ATP synthase peripheral stalk subunit F6, mitochondrial (ATP5PF), Macaca mulatta

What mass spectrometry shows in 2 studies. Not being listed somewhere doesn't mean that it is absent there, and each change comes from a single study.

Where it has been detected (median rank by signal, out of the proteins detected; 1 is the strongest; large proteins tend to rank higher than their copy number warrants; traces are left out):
* heart  #230 of 3300 (1 study)
* kidney  #450 of 5900 (1 study)
* supramarginal gyrus  #600 of 6200 (1 study)
* superior temporal gyrus  #590 of 6000 (1 study)
* cecum  #660 of 6500 (1 study)
* adrenal gland  #710 of 7100 (1 study)
* hypothalamus  #670 of 6100 (1 study)
* skeletal muscle  #390 of 2000 (1 study)
* frontal pole  #680 of 6000 (1 study)
* hippocampus  #680 of 5800 (1 study)
* skin of back  #660 of 5300 (1 study)
* duodenum  #780 of 5900 (1 study)
* pancreas  #770 of 5300 (1 study)
* lung  #900 of 6200 (1 study)
* stomach  #960 of 6600 (1 study)
* liver  #950 of 4900 (1 study)
* ileocecum  #1100 of 5300 (1 study)
* femoral vein  #940 of 3300 (1 study)
* thymus  #1400 of 6800 (1 study)
* facial skin  #1000 of 3400 (1 study)
* fallopian tube  #1600 of 6400 (1 study)
* pituitary gland  #1700 of 7200 (1 study)
* femoral artery  #1200 of 3500 (1 study)
* carotid artery  #1500 of 4500 (1 study)
* uterus  #1600 of 4800 (1 study)
* spleen  #1900 of 6400 (1 study)
* thyroid gland  #1700 of 5000 (1 study)
* aortic arch  #1700 of 4800 (1 study)
* ovary  #1900 of 4400 (1 study)

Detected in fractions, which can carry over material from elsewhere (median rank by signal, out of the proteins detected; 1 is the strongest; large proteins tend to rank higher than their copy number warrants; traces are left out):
* prefrontal cortex, heat-stable fraction  #65 of 1200 (1 study)